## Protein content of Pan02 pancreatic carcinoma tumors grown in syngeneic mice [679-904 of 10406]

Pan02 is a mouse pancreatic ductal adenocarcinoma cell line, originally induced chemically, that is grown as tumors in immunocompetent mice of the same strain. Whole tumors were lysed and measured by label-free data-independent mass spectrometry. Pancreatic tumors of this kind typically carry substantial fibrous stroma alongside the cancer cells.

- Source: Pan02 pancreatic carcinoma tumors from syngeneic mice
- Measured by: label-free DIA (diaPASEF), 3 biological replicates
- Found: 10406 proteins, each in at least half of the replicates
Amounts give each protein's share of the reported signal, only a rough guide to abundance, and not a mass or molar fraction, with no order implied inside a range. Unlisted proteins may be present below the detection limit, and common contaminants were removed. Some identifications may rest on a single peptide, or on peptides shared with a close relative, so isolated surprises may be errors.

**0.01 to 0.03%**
gene	name
Aars1	Alanine--tRNA ligase, cytoplasmic
Acaa2	3-ketoacyl-CoA thiolase, mitochondrial
Acads	Short-chain specific acyl-CoA dehydrogenase, mitochondrial
Acadvl	Very long-chain specific acyl-CoA dehydrogenase, mitochondrial
Acly	ATP-citrate synthase
Actg1	Actin, cytoplasmic 2
Actr5	Actin-related protein 5
Ag2	Uncharacterized protein C11orf96 homolog
Ak3	GTP:AMP phosphotransferase AK3, mitochondrial
Ankfy1	Rabankyrin-5
Anpep	Aminopeptidase N
Anxa7	Annexin A7
Ap2s1	AP-2 complex subunit sigma
Api5	Apoptosis inhibitor 5
Aprt	Adenine phosphoribosyltransferase
Aqp1	Aquaporin-1
Arf5	ADP-ribosylation factor 5
Arl6ip5	PRA1 family protein 3
Atp1b3	Sodium/potassium-transporting ATPase subunit beta-3
Atp2b1	Plasma membrane calcium-transporting ATPase 1
Atp6v1a	V-type proton ATPase catalytic subunit A
Atp6v1b2	V-type proton ATPase subunit B, brain isoform
Atxn10	Ataxin-10
Blvrb	Flavin reductase (NADPH)
Bub3	Mitotic checkpoint protein BUB3
Capns1	Calpain small subunit 1
Cat	Catalase
Cbx3	Chromobox protein homolog 3
Cept1	Choline/ethanolaminephosphotransferase 1
Ces1d	Carboxylesterase 1D
Chchd3	MICOS complex subunit Mic19
Cltb	Clathrin light chain B
Cog6	Conserved oligomeric Golgi complex subunit 6
Copg1	Coatomer subunit gamma-1
Coro1b	Coronin-1B
Coro1c	Coronin-1C
Cptp	Ceramide-1-phosphate transfer protein
Crmp1	Dihydropyrimidinase-related protein 1
Csrp2	Cysteine and glycine-rich protein 2
Cstb	Cystatin-B
Ctsz	Cathepsin Z
Cyb5a	Cytochrome b5
Cybb	NADPH oxidase 2
Cyrib	CYFIP-related Rac1 interactor B
Ddb1	DNA damage-binding protein 1
Ddx6	Probable ATP-dependent RNA helicase DDX6
Dhrs1	Dehydrogenase/reductase SDR family member 1
Dhx15	ATP-dependent RNA helicase DHX15
Dnaja4	DnaJ homolog subfamily A member 4
Dnajb11	DnaJ homolog subfamily B member 11
Dnm2	Dynamin-2
Dnpep	Aspartyl aminopeptidase
Dut	Deoxyuridine 5'-triphosphate nucleotidohydrolase
Dynll1	Dynein light chain 1, cytoplasmic
Efemp1	EGF-containing fibulin-like extracellular matrix protein 1
Ehd3	EH domain-containing protein 3
Eif1a	Eukaryotic translation initiation factor 1A
Eif2s3y	Eukaryotic translation initiation factor 2 subunit 3, Y-linked
Eif3a	Eukaryotic translation initiation factor 3 subunit A
Eif3b	Eukaryotic translation initiation factor 3 subunit B
Eif3e	Eukaryotic translation initiation factor 3 subunit E
Eif3f	Eukaryotic translation initiation factor 3 subunit F
Eif3h	Eukaryotic translation initiation factor 3 subunit H
Eif4a3	Eukaryotic initiation factor 4A-III
Eif4h	Eukaryotic translation initiation factor 4H
Eif6	Eukaryotic translation initiation factor 6
Elavl2	ELAV-like protein 2
Endod1	Endonuclease domain-containing 1 protein
Ephx1	Epoxide hydrolase 1
Erap1	Endoplasmic reticulum aminopeptidase 1
Ergic1	Endoplasmic reticulum-Golgi intermediate compartment protein 1
Erlin2	Erlin-2
Esyt2	Extended synaptotagmin-2
F13a1	Coagulation factor XIII A chain
Fasn	Fatty acid synthase
Fbln1	Fibulin-1
Fgg	Fibrinogen gamma chain
Fkbp3	Peptidyl-prolyl cis-trans isomerase FKBP3
Fkbp9	Peptidyl-prolyl cis-trans isomerase FKBP9
G3bp1	Ras GTPase-activating protein-binding protein 1
Galk1	Galactokinase
Gars1	Glycine--tRNA ligase
Gbp2	Guanylate-binding protein 2
Gc	Vitamin D-binding protein
Gcn1	Stalled ribosome sensor GCN1
Get3	ATPase GET3
Glo1	Lactoylglutathione lyase
Glod4	Glyoxalase domain-containing protein 4
Gna11	Guanine nucleotide-binding protein subunit alpha-11
Gnas	Guanine nucleotide-binding protein G(s) subunit alpha isoforms short
Got1	Aspartate aminotransferase, cytoplasmic
Gstm2	Glutathione S-transferase Mu 2
Gtf2i	General transcription factor II-I
H2ac21	Histone H2A type 2-B
Hdac1	Histone deacetylase 1
Hk1	Hexokinase-1
Hmgb1	High mobility group protein B1
Hpcal1	Hippocalcin-like protein 1
Hsd17b12	Very-long-chain 3-oxoacyl-CoA reductase
Hsd17b4	Peroxisomal multifunctional enzyme type 2
Hspb3	Heat shock protein beta-3
Iars1	Isoleucine--tRNA ligase, cytoplasmic
Ier3ip1	Immediate early response 3-interacting protein 1
Iigp1	Interferon-inducible GTPase 1
Ipo5	Importin-5
Itgav	Integrin alpha-V
Itgb5	Integrin beta-5
Kars1	Lysine--tRNA ligase
Kctd12	BTB/POZ domain-containing protein KCTD12
Lamc1	Laminin subunit gamma-1
Lap3	Cytosol aminopeptidase
Lbr	Delta(14)-sterol reductase LBR
Lgals3	Galectin-3
Lnpep	Leucyl-cystinyl aminopeptidase
Lsm3	U6 snRNA-associated Sm-like protein LSm3
Lta4h	Leukotriene A-4 hydrolase
Luc7l2	Putative RNA-binding protein Luc7-like 2
Lum	Lumican
Man2a1	Alpha-mannosidase 2
Map1s	Microtubule-associated protein 1S
Mapk1	Mitogen-activated protein kinase 1
Matr3	Matrin-3
Mogs	Mannosyl-oligosaccharide glucosidase
Mpdu1	Mannose-P-dolichol utilization defect 1 protein
Mthfd1	C-1-tetrahydrofolate synthase, cytoplasmic
Mthfd1l	Monofunctional C1-tetrahydrofolate synthase, mitochondrial
Mug1	Murinoglobulin-1
Myl11	Myosin regulatory light chain 11
Ncstn	Nicastrin
Ndrg1	Protein NDRG1
Ndufa2	NADH dehydrogenase [ubiquinone] 1 alpha subcomplex subunit 2
Ndufa4	Cytochrome c oxidase subunit NDUFA4
Ndufa9	NADH dehydrogenase [ubiquinone] 1 alpha subcomplex subunit 9, mitochondrial
Ndufb5	NADH dehydrogenase [ubiquinone] 1 beta subcomplex subunit 5, mitochondrial
Ndufb7	NADH dehydrogenase [ubiquinone] 1 beta subcomplex subunit 7
Ndufc2	NADH dehydrogenase [ubiquinone] 1 subunit C2
Ndufv1	NADH dehydrogenase [ubiquinone] flavoprotein 1, mitochondrial
Nedd4	E3 ubiquitin-protein ligase NEDD4
Niban2	Protein Niban 2
Nop58	Nucleolar protein 58
Nsf	Vesicle-fusing ATPase
Nucb1	Nucleobindin-1
Nudc	Nuclear migration protein nudC
Otub1	Ubiquitin thioesterase OTUB1
P10404	MLV-related proviral Env polyprotein
Pacsin2	Protein kinase C and casein kinase substrate in neurons protein 2
Pafah1b1	Platelet-activating factor acetylhydrolase IB subunit beta
Pafah1b3	Platelet-activating factor acetylhydrolase IB subunit alpha1
Palld	Palladin
Pdcd6ip	Programmed cell death 6-interacting protein
Pdhb	Pyruvate dehydrogenase E1 component subunit beta, mitochondrial
Pdlim5	PDZ and LIM domain protein 5
Pdlim7	PDZ and LIM domain protein 7
Pfkl	ATP-dependent 6-phosphofructokinase, liver type
Pfkm	ATP-dependent 6-phosphofructokinase, muscle type
Pfkp	ATP-dependent 6-phosphofructokinase, platelet type
Pgls	6-phosphogluconolactonase
Pgrmc1	Membrane-associated progesterone receptor component 1
Picalm	Phosphatidylinositol-binding clathrin assembly protein
Plac8	Placenta-specific gene 8 protein
Plod3	Multifunctional procollagen lysine hydroxylase and glycosyltransferase LH3
Ppic	Peptidyl-prolyl cis-trans isomerase C
Ppid	Peptidyl-prolyl cis-trans isomerase D
Praf2	PRA1 family protein 2
Prelp	Prolargin
Prpf19	Pre-mRNA-processing factor 19
Prps1	Ribose-phosphate pyrophosphokinase 1
Psma5	Proteasome subunit alpha type-5
Psmb3	Proteasome subunit beta type-3
Psmb8	Proteasome subunit beta type-8
Psmc2	26S proteasome regulatory subunit 7
Psmc6	26S proteasome regulatory subunit 10B
Psmd12	26S proteasome non-ATPase regulatory subunit 12
Psmd13	26S proteasome non-ATPase regulatory subunit 13
Psmd3	26S proteasome non-ATPase regulatory subunit 3
Ptdss2	Phosphatidylserine synthase 2
Ptpa	Serine/threonine-protein phosphatase 2A activator
Qars1	Glutamine--tRNA ligase
Rab10	Ras-related protein Rab-10
Rab1b	Ras-related protein Rab-1B
Raly	RNA-binding protein Raly
Rap1b	Ras-related protein Rap-1b
Rbbp9	Serine hydrolase RBBP9
Rpl21	Large ribosomal subunit protein eL21
Rpl36a	Large ribosomal subunit protein eL42
Rpl9	Large ribosomal subunit protein uL6
Rsu1	Ras suppressor protein 1
Sacm1l	Phosphatidylinositol-3-phosphatase SAC1
Samm50	Sorting and assembly machinery component 50 homolog
Sec13	Protein SEC13 homolog
Sec22b	Vesicle-trafficking protein SEC22b
Sec23a	Protein transport protein Sec23A
Serpinb6	Serpin B6
Shmt2	Serine hydroxymethyltransferase, mitochondrial
Slc25a1	Tricarboxylate transport protein, mitochondrial
Snrnp200	U5 small nuclear ribonucleoprotein 200 kDa helicase
Snrpa1	U2 small nuclear ribonucleoprotein A'
Snrpd1	Small nuclear ribonucleoprotein Sm D1
Sod2	Superoxide dismutase [Mn], mitochondrial
Sptbn1	Spectrin beta chain, non-erythrocytic 1
Sri	Sorcin
Ssr3	Translocon-associated protein subunit gamma
Sub1	Activated RNA polymerase II transcriptional coactivator p15
Sucla2	Succinate--CoA ligase [ADP-forming] subunit beta, mitochondrial
Tars1	Threonine--tRNA ligase 1, cytoplasmic
Thy1	Thy-1 membrane glycoprotein
Tm9sf2	Transmembrane 9 superfamily member 2
Tm9sf3	Transmembrane 9 superfamily member 3
Tmed2	Transmembrane emp24 domain-containing protein 2
Tmed5	Transmembrane emp24 domain-containing protein 5
Tmod3	Tropomodulin-3
Tnpo1	Transportin-1
Top2b	DNA topoisomerase 2-beta
Tor1aip1	Torsin-1A-interacting protein 1
Trap1	Heat shock protein 75 kDa, mitochondrial
Tsn	Translin
Ttll12	Tubulin--tyrosine ligase-like protein 12
Tuba4a	Tubulin alpha-4A chain
Twf1	Twinfilin-1
Txndc17	Thioredoxin domain-containing protein 17
Ube2d3/Ube2d2	Ubiquitin-conjugating enzyme E2 D3
Ugt1a6	UDP-glucuronosyltransferase 1A6
Uqcrb	Cytochrome b-c1 complex subunit 7
Vps29	Vacuolar protein sorting-associated protein 29
Wars1	Tryptophan--tRNA ligase, cytoplasmic
Ybx3	Y-box-binding protein 3